Proteins captured by a biotinylated 2'-O-methoxyethyl phosphorothioate exon 51 splice-switching oligonucleotide from human DMD muscle cell lysate, compared with beads alone (rows 1–258 of 516)

Splice-switching oligonucleotides bind pre-mRNA and redirect splicing. This one is designed to skip dystrophin exon 51 as a therapy for Duchenne muscular dystrophy. It carries 2'-O-methoxyethyl (2'MOE) sugars on a phosphorothioate backbone, the chemistry used in several approved antisense drugs. The biotinylated oligonucleotide was bound to streptavidin beads and incubated with lysate from differentiated immortalized muscle cells from a Duchenne patient, and the captured proteins were compared with those retained by beads alone.

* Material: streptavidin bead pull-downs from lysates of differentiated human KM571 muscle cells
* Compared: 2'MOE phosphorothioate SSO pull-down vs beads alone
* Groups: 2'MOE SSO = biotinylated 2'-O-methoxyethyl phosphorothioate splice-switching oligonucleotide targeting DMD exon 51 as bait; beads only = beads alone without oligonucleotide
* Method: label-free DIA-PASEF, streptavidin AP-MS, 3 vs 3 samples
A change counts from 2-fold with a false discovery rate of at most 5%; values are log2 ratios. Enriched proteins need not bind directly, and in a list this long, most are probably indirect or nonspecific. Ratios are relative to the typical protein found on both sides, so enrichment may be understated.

Of 1289 proteins tested, 516 were enriched.

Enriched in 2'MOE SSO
CIRBP: +5.2, 2/2 agree; GTF2I: +5.0, 2/2 agree; RPL23A: +4.9, 3/3 agree; SSBP1: +4.8, 3/3 agree; ALYREF: +4.8, 2/2 agree; NONO: +4.7, 3/3 agree; HNRNPD: +4.6, 3/3 agree; HNRNPU: +4.5, 3/3 agree; CAMK2D: +4.5, 3/3 agree.
RPS19: +4.5, 3/3 agree; SRSF7: +4.5, 2/2 agree; RPS15: +4.5, 2/2 agree; SFPQ: +4.5, 2/2 agree; FAM98A: +4.4, 3/3 agree; CAPRIN1: +4.3, 2/2 agree; RPS10: +4.3, 3/3 agree; RPS4X: +4.2, 3/3 agree; HNRNPA1: +4.2, 3/3 agree.
SYNCRIP: +4.2, 3/3 agree; RPS24: +4.2, 2/2 agree; G3BP1: +4.2, 2/2 agree; RPL35: +4.1, 3/3 agree; DHX9: +4.1, 2/2 agree; RPS15A: +4.1, 3/3 agree; HNRNPA0: +4.1, 2/2 agree; PURB: +4.1, 3/3 agree; DDX3X: +4.0, 3/3 agree.
HNRNPA3: +4.0, 2/2 agree; DDX5: +4.0, 3/3 agree; RPS3A: +4.0, 3/3 agree; RPS7: +4.0, 3/3 agree; CSDE1: +3.9, 2/2 agree; NCL: +3.9, 3/3 agree; RPS6: +3.9, 3/3 agree; RPL11: +3.8, 3/3 agree; ATAD3A: +3.8, 2/2 agree.
RPS17: +3.8, 3/3 agree; SLIRP: +3.8, 2/2 agree; FXR1: +3.7, 2/2 agree; HNRNPA2B1: +3.7, 3/3 agree; RPS13: +3.7, 3/3 agree; LRPPRC: +3.6, 3/3 agree; RPS2: +3.6, 3/3 agree; RTCB: +3.6, 3/3 agree; DDX1: +3.6, 3/3 agree.
RPL17: +3.6, 3/3 agree; RPL26: +3.5, 3/3 agree; FUS: +3.5, 2/2 agree; RPS9: +3.5, 3/3 agree; RPS3: +3.5, 3/3 agree; CEP170: +3.5, 2/2 agree; HNRNPM: +3.5, 3/3 agree; NUFIP2: +3.4, 2/2 agree; YBX3: +3.4, 3/3 agree.
RPS11: +3.4, 3/3 agree; RPL37: +3.4, 3/3 agree; ARHGEF2: +3.3, 2/2 agree; RPL27A: +3.3, 3/3 agree; RPS18: +3.3, 3/3 agree; RPS5: +3.3, 3/3 agree; RPL9: +3.3, 3/3 agree; PURA: +3.2, 2/2 agree; EIF2B4: +3.2, 2/2 agree.
RPL36AL: +3.2, 2/2 agree; ILF3: +3.1, 2/2 agree; RPL36A: +3.1, 3/3 agree; RPL13: +3.1, 3/3 agree; SRSF3: +3.1, 3/3 agree; MRPS27: +3.1, 3/3 agree; KIF2A: +3.0, 3/3 agree; RPS16: +3.0, 3/3 agree; RPS14: +3.0, 3/3 agree.
JSRP1: +2.9, 3/3 agree; DDX17: +2.9, 3/3 agree; RPL19: +2.9, 3/3 agree; RPL31: +2.9, 3/3 agree; SRP72: +2.9, 2/2 agree; ELAVL2: +2.8, 2/2 agree; RPL23: +2.8, 3/3 agree; MACF1: +2.8, 3/3 agree; TAF15: +2.7, 2/2 agree.
U2AF1: +2.7, 3/3 agree; PGAM5: +2.7, 2/2 agree; STRAP: +2.7, 3/3 agree; MAGT1: +2.7, 2/2 agree; HNRNPDL: +2.7, 2/2 agree; SERBP1: +2.7, 3/3 agree; RPS23: +2.6, 3/3 agree; RPL24: +2.6, 3/3 agree; HNRNPH1: +2.6, 3/3 agree.
EWSR1: +2.6, 3/3 agree; RPL10: +2.6, 3/3 agree; PABPC4: +2.6, 3/3 agree; U2AF2: +2.5, 3/3 agree; TOMM20: +2.5, 2/2 agree; RPL13A: +2.5, 3/3 agree; ATXN2L: +2.5, 2/2 agree; DES: +2.5, 3/3 agree; COPA: +2.5, 3/3 agree.
NES: +2.5, 3/3 agree; RPL29: +2.5, 3/3 agree; CAVIN4: +2.4, 3/3 agree; RPS20: +2.4, 3/3 agree; RPL27: +2.4, 2/2 agree; KHDRBS1: +2.4, 2/2 agree; RPL32: +2.4, 3/3 agree; FLII: +2.4, 3/3 agree; PABPC1: +2.3, 3/3 agree.
RPS8: +2.3, 3/3 agree; CKAP4: +2.3, 3/3 agree; PLEC: +2.3, 3/3 agree; DPM1: +2.3, 2/2 agree; RRBP1: +2.3, 2/2 agree; MRPL48: +2.3, 2/2 agree; RBM14: +2.3, 2/2 agree; CAVIN1: +2.2, 3/3 agree; SIPA1: +2.2, 2/2 agree.
SRSF5: +2.2, 2/2 agree; VIM: +2.2, 3/3 agree; IQGAP1: +2.2, 3/3 agree; RPL21: +2.2, 3/3 agree; RPS26: +2.2, 3/3 agree; LSM12: +2.1, 3/3 agree; SRSF1: +2.1, 2/2 agree; RBM39: +2.1, 2/2 agree; AP3B1: +2.1, 2/2 agree.
GPNMB: +2.0, 3/3 agree; AP2M1: +2.0, 2/2 agree; ATP5F1C: +1.9, 3/3 agree.

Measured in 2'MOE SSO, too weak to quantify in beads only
G3BP2: 3/3 replicates; HNRNPAB: 3/3 replicates; HNRNPR: 3/3 replicates; HNRNPH2: 3/3 replicates; XRN2: 3/3 replicates; ELAVL1: 3/3 replicates; LSM14A: 3/3 replicates; STAU1: 3/3 replicates; FAM120A: 3/3 replicates; NFIC: 3/3 replicates; PRRC2C: 3/3 replicates; MRPS15: 3/3 replicates; MRPS7: 3/3 replicates; FECH: 3/3 replicates; DDX3Y: 3/3 replicates; LARP4: 3/3 replicates; PRPF31: 3/3 replicates; ASCC3: 3/3 replicates; RNMT: 3/3 replicates; PPFIBP1: 3/3 replicates; SBF1: 3/3 replicates; RBFOX1: 3/3 replicates; MRPS11: 3/3 replicates.
MSI2: 3/3 replicates; TARDBP: 3/3 replicates; ASCC2: 3/3 replicates; NUMBL: 3/3 replicates; COLGALT1: 3/3 replicates; MOGS: 3/3 replicates; C11orf98: 3/3 replicates; USP10: 3/3 replicates; GEMIN5: 3/3 replicates; CLCN7: 3/3 replicates; SPATS2L: 3/3 replicates; PATL1: 3/3 replicates; HNRNPUL2: 3/3 replicates; ARMCX1: 3/3 replicates; MAP7D1: 3/3 replicates; CSNK1A1: 3/3 replicates; MARK2: 3/3 replicates; ABCF2: 3/3 replicates; PRRC2A: 3/3 replicates; TRIM3: 3/3 replicates; TBC1D1: 3/3 replicates; FARSA: 3/3 replicates; DAP3: 3/3 replicates.
DIMT1: 3/3 replicates; THRAP3: 3/3 replicates; NXF1: 3/3 replicates; DVL2: 3/3 replicates; MICU1: 3/3 replicates; SGPL1: 3/3 replicates; OBSL1: 3/3 replicates; LSM14B: 3/3 replicates; DHX36: 3/3 replicates; NOB1: 3/3 replicates; KIF1C: 3/3 replicates; MRPS28: 3/3 replicates; COL18A1: 3/3 replicates; PSPC1: 3/3 replicates; LARP4B: 3/3 replicates; SAFB: 3/3 replicates; DVL3: 3/3 replicates; PNPLA6: 3/3 replicates; ASCC1: 3/3 replicates; TSR1: 3/3 replicates; TRMT2A: 3/3 replicates; TRIP4: 3/3 replicates; SART3: 3/3 replicates.
CCDC9B: 3/3 replicates; LSM4: 3/3 replicates; DDX28: 3/3 replicates; MRPL11: 3/3 replicates; STAC3: 3/3 replicates; STARD13: 3/3 replicates; LARP1: 3/3 replicates; PXDN: 3/3 replicates; PLEKHA6: 3/3 replicates; MTDH: 3/3 replicates; YME1L1: 3/3 replicates; KANK2: 3/3 replicates; HNRNPLL: 3/3 replicates; TRA2B: 3/3 replicates; CCN1: 3/3 replicates; FXR2: 3/3 replicates; PTPN21: 3/3 replicates; SEMA3C: 3/3 replicates; SH3PXD2A: 3/3 replicates; IGF2: 3/3 replicates; PTCD3: 3/3 replicates; DHX30: 3/3 replicates; PDF: 3/3 replicates.
FHOD3: 3/3 replicates; TJP2: 3/3 replicates; IGFBP5: 3/3 replicates; SRP68: 3/3 replicates; ATP6V1D: 3/3 replicates; MRPL22: 3/3 replicates; NOP9: 3/3 replicates; OSBPL3: 3/3 replicates; PPFIA4: 3/3 replicates; PPFIA1: 3/3 replicates; CAMK2B: 3/3 replicates; TRPT1: 3/3 replicates; MRPS12: 3/3 replicates; MRPS26: 3/3 replicates; NFIX: 3/3 replicates; HNRNPUL1: 3/3 replicates; MRPS16: 3/3 replicates; TFB1M: 3/3 replicates; MICU2: 3/3 replicates; POLDIP3: 3/3 replicates; MRPS21: 3/3 replicates; DECR2: 3/3 replicates; MRPS31: 3/3 replicates.
SUN2: 3/3 replicates; FAM120C: 3/3 replicates; SDAD1: 3/3 replicates; MRPS24: 3/3 replicates; MRPL14: 3/3 replicates; MATR3: 3/3 replicates; SNRNP70: 3/3 replicates; GTPBP4: 3/3 replicates; AP1M1: 3/3 replicates; RPA1: 3/3 replicates; NXT1: 3/3 replicates; CLASP1: 3/3 replicates; RAB11FIP5: 3/3 replicates; MRPS2: 3/3 replicates.

The enriched set is dominated by RNA-binding proteins: CIRBP, several hnRNPs (A0, A1, A3, D, U, Q), NONO, SFPQ, G3BP1 and a range of ribosomal proteins. The mitochondrial single-stranded DNA-binding protein SSBP1 is also strongly enriched, consistent with the broad nucleic-acid-binding proteins that phosphorothioate oligonucleotides attract. Binding was measured in lysate and may include partners captured indirectly.